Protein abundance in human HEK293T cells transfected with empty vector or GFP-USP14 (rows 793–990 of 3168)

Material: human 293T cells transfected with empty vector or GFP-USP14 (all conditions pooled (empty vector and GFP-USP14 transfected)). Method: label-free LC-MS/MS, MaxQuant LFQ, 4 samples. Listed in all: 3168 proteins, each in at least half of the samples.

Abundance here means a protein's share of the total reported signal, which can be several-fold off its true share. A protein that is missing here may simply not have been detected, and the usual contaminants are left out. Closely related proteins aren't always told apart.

793. SEPTIN7 – Septin-7	0.021%
794. FDPS – Farnesyl pyrophosphate synthase	0.021%
795. MAZ – Myc-associated zinc finger protein	0.021%
796. HDGF – Hepatoma-derived growth factor	0.021%
797. UBE2D3/UBE2D2 – Ubiquitin-conjugating enzyme E2 D3	0.021%
798. GLRX3 – Glutaredoxin-3	0.021%
799. SSR4 – Translocon-associated protein subunit delta	0.021%
800. SRI – Sorcin	0.02%
801. SEC23A – Protein transport protein Sec23A	0.02%
802. PAFAH1B2 – Platelet-activating factor acetylhydrolase IB subunit alpha2	0.02%
803. ETFB – Electron transfer flavoprotein subunit beta	0.02%
804. SMARCA4 – SWI/SNF-related matrix-associated actin-dependent regulator of chromatin subfamily A member 4	0.02%
805. SRP54 – Signal recognition particle subunit SRP54	0.02%
806. RO60 – RNA-binding protein RO60	0.02%
807. EIF3G – Eukaryotic translation initiation factor 3 subunit G	0.02%
808. ABHD10 – Palmitoyl-protein thioesterase ABHD10, mitochondrial	0.02%
809. GNPDA1 – Glucosamine-6-phosphate deaminase 1	0.02%
810. DNAJA2 – DnaJ homolog subfamily A member 2	0.02%
811. UBA3 – NEDD8-activating enzyme E1 catalytic subunit	0.02%
812. PGAM5 – Serine/threonine-protein phosphatase PGAM5, mitochondrial	0.02%
813. GDI1 – Rab GDP dissociation inhibitor alpha	0.02%
814. AKR1A1 – Aldo-keto reductase family 1 member A1	0.02%
815. SF3B5 – Splicing factor 3B subunit 5	0.02%
816. CSNK2B – Casein kinase II subunit beta	0.02%
817. ACTR2 – Actin-related protein 2	0.02%
818. PSMD14 – 26S proteasome non-ATPase regulatory subunit 14	0.02%
819. ABCF1 – ATP-binding cassette sub-family F member 1	0.02%
820. EMC1 – ER membrane protein complex subunit 1	0.02%
821. CD81 – CD81 antigen	0.02%
822. CCAR1 – Cell division cycle and apoptosis regulator protein 1	0.02%
823. SAMHD1 – Deoxynucleoside triphosphate triphosphohydrolase SAMHD1	0.02%
824. CSNK2A2 – Casein kinase II subunit alpha'	0.02%
825. ATP6V1B2 – V-type proton ATPase subunit B, brain isoform	0.02%
826. DDX6 – Probable ATP-dependent RNA helicase DDX6	0.019%
827. DFFA – DNA fragmentation factor subunit alpha	0.019%
828. ATXN2L – Ataxin-2-like protein	0.019%
829. PLD3 – 5'-3' exonuclease PLD3	0.019%
830. PRKAR2A – cAMP-dependent protein kinase type II-alpha regulatory subunit	0.019%
831. SRM – Spermidine synthase	0.019%
832. RECQL – ATP-dependent DNA helicase Q1	0.019%
833. ESYT1 – Extended synaptotagmin-1	0.019%
834. SEC13 – Protein SEC13 homolog	0.019%
835. NAA10 – N-alpha-acetyltransferase 10	0.019%
836. DDX19A – ATP-dependent RNA helicase DDX19A	0.019%
837. SKP1 – S-phase kinase-associated protein 1	0.019%
838. CAPZB – F-actin-capping protein subunit beta	0.019%
839. ACADM – Medium-chain specific acyl-CoA dehydrogenase, mitochondrial	0.019%
840. GSTO1 – Glutathione S-transferase omega-1	0.019%
841. NAP1L4 – Nucleosome assembly protein 1-like 4	0.019%
842. ARPC4 – Actin-related protein 2/3 complex subunit 4	0.019%
843. SBDS – Ribosome maturation protein SBDS	0.019%
844. CARS1 – Cysteine--tRNA ligase, cytoplasmic	0.019%
845. SRP72 – Signal recognition particle subunit SRP72	0.019%
846. TIMM13 – Mitochondrial import inner membrane translocase subunit Tim13	0.019%
847. SUPT5H – Transcription elongation factor SPT5	0.019%
848. SNX2 – Sorting nexin-2	0.019%
849. ECPAS – Proteasome adapter and scaffold protein ECM29	0.019%
850. VAPA – Vesicle-associated membrane protein-associated protein A	0.019%
851. CBX5 – Chromobox protein homolog 5	0.019%
852. EWSR1 – RNA-binding protein EWS	0.019%
853. TP53 – Cellular tumor antigen p53	0.019%
854. TMED9 – Transmembrane emp24 domain-containing protein 9	0.019%
855. AP2A1 – AP-2 complex subunit alpha-1	0.019%
856. RAC1/RAC3/RAC2 – Ras-related C3 botulinum toxin substrate 1	0.019%
857. MTA2 – Metastasis-associated protein MTA2	0.019%
858. PDLIM1 – PDZ and LIM domain protein 1	0.019%
859. EIF3K – Eukaryotic translation initiation factor 3 subunit K	0.019%
860. LMAN2 – Vesicular integral-membrane protein VIP36	0.019%
861. AGPS – Alkyldihydroxyacetonephosphate synthase, peroxisomal	0.018%
862. NUP210 – Nuclear pore membrane glycoprotein 210	0.018%
863. PAFAH1B1 – Platelet-activating factor acetylhydrolase IB subunit beta	0.018%
864. RAD50 – DNA repair protein RAD50	0.018%
865. SLC25A11 – Mitochondrial 2-oxoglutarate/malate carrier protein	0.018%
866. IPO9 – Importin-9	0.018%
867. HNRNPUL2 – Heterogeneous nuclear ribonucleoprotein U-like protein 2	0.018%
868. PPIF – Peptidyl-prolyl cis-trans isomerase F, mitochondrial	0.018%
869. ALDOC – Fructose-bisphosphate aldolase C	0.018%
870. VPS29 – Vacuolar protein sorting-associated protein 29	0.018%
871. AP1G1 – AP-1 complex subunit gamma-1	0.018%
872. APP – Amyloid-beta precursor protein	0.018%
873. SRSF11 – Serine/arginine-rich splicing factor 11	0.018%
874. TIMM44 – Mitochondrial import inner membrane translocase subunit TIM44	0.018%
875. CSTF2 – Cleavage stimulation factor subunit 2	0.018%
876. RNPS1 – RNA-binding protein with serine-rich domain 1	0.018%
877. PPP2R2A – Serine/threonine-protein phosphatase 2A 55 kDa regulatory subunit B alpha isoform	0.018%
878. DIAPH1 – Protein diaphanous homolog 1	0.018%
879. EIF2B1 – Translation initiation factor eIF2B subunit alpha	0.018%
880. THOC3 – THO complex subunit 3	0.018%
881. HSPA6/HSPA7 – Heat shock 70 kDa protein 6	0.018%
882. ARPC1A – Actin-related protein 2/3 complex subunit 1A	0.018%
883. VBP1 – Prefoldin subunit 3	0.018%
884. EEF1E1 – Eukaryotic translation elongation factor 1 epsilon-1	0.018%
885. GRWD1 – Glutamate-rich WD repeat-containing protein 1	0.018%
886. SEC22B – Vesicle-trafficking protein SEC22b	0.018%
887. TOMM40 – Mitochondrial import receptor subunit TOM40 homolog	0.018%
888. EPHX1 – Epoxide hydrolase 1	0.018%
889. ALDH2 – Aldehyde dehydrogenase, mitochondrial	0.018%
890. CLIC4 – Chloride intracellular channel protein 4	0.018%
891. STUB1 – E3 ubiquitin-protein ligase CHIP	0.018%
892. DLST – Dihydrolipoyllysine-residue succinyltransferase component of 2-oxoglutarate dehydrogenase complex, mitochondrial	0.018%
893. SUMO1/SUMO1P1 – Small ubiquitin-related modifier 1	0.018%
894. G3BP2 – Ras GTPase-activating protein-binding protein 2	0.018%
895. DYNLL1 – Dynein light chain 1, cytoplasmic	0.017%
896. PSME1 – Proteasome activator complex subunit 1	0.017%
897. VTA1 – Vacuolar protein sorting-associated protein VTA1 homolog	0.017%
898. SACM1L – Phosphatidylinositol-3-phosphatase SAC1	0.017%
899. CYB5B – Cytochrome b5 type B	0.017%
900. LUC7L3 – Luc7-like protein 3	0.017%
901. DNM2 – Dynamin-2	0.017%
902. TFG – Protein TFG	0.017%
903. SRSF9 – Serine/arginine-rich splicing factor 9	0.017%
904. IRS4 – Insulin receptor substrate 4	0.017%
905. NSDHL – Sterol-4-alpha-carboxylate 3-dehydrogenase, decarboxylating	0.017%
906. TAF15 – TATA-binding protein-associated factor 2N	0.017%
907. SPAG9 – C-Jun-amino-terminal kinase-interacting protein 4	0.017%
908. AKAP12 – A-kinase anchor protein 12	0.017%
909. NAA50 – N-alpha-acetyltransferase 50	0.017%
910. ELOC – Elongin-C	0.017%
911. SUB1 – Activated RNA polymerase II transcriptional coactivator p15	0.017%
912. PABPN1 – Polyadenylate-binding protein 2	0.017%
913. MAP2K2 – Dual specificity mitogen-activated protein kinase kinase 2	0.017%
914. USP5 – Ubiquitin carboxyl-terminal hydrolase 5	0.017%
915. TBL3 – Transducin beta-like protein 3	0.017%
916. MSH6 – DNA mismatch repair protein Msh6	0.017%
917. ELOB – Elongin-B	0.017%
918. ALDH1B1 – Aldehyde dehydrogenase X, mitochondrial	0.017%
919. BAG6 – Large proline-rich protein BAG6	0.017%
920. RRM1 – Ribonucleoside-diphosphate reductase large subunit	0.017%
921. ATAD3A – ATPase family AAA domain-containing protein 3A	0.017%
922. PELP1 – Proline-, glutamic acid- and leucine-rich protein 1	0.017%
923. FTSJ3 – pre-rRNA 2'-O-ribose RNA methyltransferase FTSJ3	0.017%
924. EIF4B – Eukaryotic translation initiation factor 4B	0.017%
925. MDN1 – Midasin	0.017%
926. FAM136A – Protein FAM136A	0.017%
927. ZNF207 – BUB3-interacting and GLEBS motif-containing protein ZNF207	0.017%
928. TRA2B – Transformer-2 protein homolog beta	0.016%
929. SNRNP40 – U5 small nuclear ribonucleoprotein 40 kDa protein	0.016%
930. ELAC2 – Zinc phosphodiesterase ELAC protein 2	0.016%
931. AP2A2 – AP-2 complex subunit alpha-2	0.016%
932. MT-CO2 – Cytochrome c oxidase subunit 2	0.016%
933. NUP153 – Nuclear pore complex protein Nup153	0.016%
934. PDS5B – Sister chromatid cohesion protein PDS5 homolog B	0.016%
935. PLRG1 – Pleiotropic regulator 1	0.016%
936. FAM50A – Protein FAM50A	0.016%
937. GFM1 – Elongation factor G, mitochondrial	0.016%
938. CDKN2A/CDKN2B – Cyclin-dependent kinase inhibitor 2A	0.016%
939. CHERP – Calcium homeostasis endoplasmic reticulum protein	0.016%
940. PAFAH1B3 – Platelet-activating factor acetylhydrolase IB subunit alpha1	0.016%
941. SARNP – SAP domain-containing ribonucleoprotein	0.016%
942. PSMD10 – 26S proteasome non-ATPase regulatory subunit 10	0.016%
943. WDR82 – WD repeat-containing protein 82	0.016%
944. PYGB – Glycogen phosphorylase, brain form	0.016%
945. COPE – Coatomer subunit epsilon	0.016%
946. SEC31A – Protein transport protein Sec31A	0.016%
947. PPA2 – Inorganic pyrophosphatase 2, mitochondrial	0.016%
948. NDUFA8 – NADH dehydrogenase [ubiquinone] 1 alpha subcomplex subunit 8	0.016%
949. PRRC2C – Protein PRRC2C	0.016%
950. WDR3 – WD repeat-containing protein 3	0.016%
951. U2SURP – U2 snRNP-associated SURP motif-containing protein	0.016%
952. NCAPG – Condensin complex subunit 3	0.016%
953. PNPT1 – Polyribonucleotide nucleotidyltransferase 1, mitochondrial	0.016%
954. COPS2 – COP9 signalosome complex subunit 2	0.016%
955. BTF3L4 – Transcription factor BTF3 homolog 4	0.016%
956. VRK1 – Serine/threonine-protein kinase VRK1	0.016%
957. PGRMC2 – Membrane-associated progesterone receptor component 2	0.016%
958. ACTL6A – Actin-like protein 6A	0.016%
959. CTNNA1 – Catenin alpha-1	0.016%
960. NNT – NAD(P) transhydrogenase, mitochondrial	0.016%
961. PRPF6 – Pre-mRNA-processing factor 6	0.016%
962. GNB1 – Guanine nucleotide-binding protein G(I)/G(S)/G(T) subunit beta-1	0.016%
963. VPS26A – Vacuolar protein sorting-associated protein 26A	0.016%
964. RBM28 – RNA-binding protein 28	0.016%
965. TPD52L2 – Tumor protein D54	0.016%
966. NUCB2 – Nucleobindin-2	0.015%
967. PYCR1 – Pyrroline-5-carboxylate reductase 1, mitochondrial	0.015%
968. PCK2 – Phosphoenolpyruvate carboxykinase [GTP], mitochondrial	0.015%
969. PTPN11 – Tyrosine-protein phosphatase non-receptor type 11	0.015%
970. METAP1 – Methionine aminopeptidase 1	0.015%
971. SUGT1 – Protein SGT1 homolog	0.015%
972. CORO1C – Coronin-1C	0.015%
973. DTYMK – Thymidylate kinase	0.015%
974. PRPF4 – U4/U6 small nuclear ribonucleoprotein Prp4	0.015%
975. MCCC2 – Methylcrotonoyl-CoA carboxylase beta chain, mitochondrial	0.015%
976. EIF6 – Eukaryotic translation initiation factor 6	0.015%
977. WDR36 – WD repeat-containing protein 36	0.015%
978. CRKL – Crk-like protein	0.015%
979. RAB10 – Ras-related protein Rab-10	0.015%
980. PSME2 – Proteasome activator complex subunit 2	0.015%
981. UQCRFS1/UQCRFS1P1 – Cytochrome b-c1 complex subunit Rieske, mitochondrial	0.015%
982. DRG1 – Developmentally-regulated GTP-binding protein 1	0.015%
983. PSMD8 – 26S proteasome non-ATPase regulatory subunit 8	0.015%
984. TXLNA – Alpha-taxilin	0.015%
985. GAR1 – H/ACA ribonucleoprotein complex subunit 1	0.015%
986. ME2 – NAD-dependent malic enzyme, mitochondrial	0.015%
987. SUPT6H – Transcription elongation factor SPT6	0.015%
988. CSTF1 – Cleavage stimulation factor subunit 1	0.015%
989. TBCE – Tubulin-specific chaperone E	0.015%
990. STX12 – Syntaxin-12	0.015%